## Toxoplasma gondii TGGT1_232250 (catalase)

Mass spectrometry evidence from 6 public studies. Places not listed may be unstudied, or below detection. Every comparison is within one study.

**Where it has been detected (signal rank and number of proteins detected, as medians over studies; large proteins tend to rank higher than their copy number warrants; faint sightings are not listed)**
- tachyzoites	no. 69 of 4400 (3 studies, 68 to 150)
- cultured cells	no. 84 of 2600 (1 study)

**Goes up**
- Toxoplasma gondii infection vs uninfected [cultured human cells]: quantified only in infected (n=6)

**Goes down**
- 1% oxygen vs 21% oxygen, in parasites with wild-type TgPRO [Toxoplasma gondii tachyzoites (RH dKU80 background) complemented with TgPRO, grown in human fibroblasts and isolated]: 1.3x (n=3)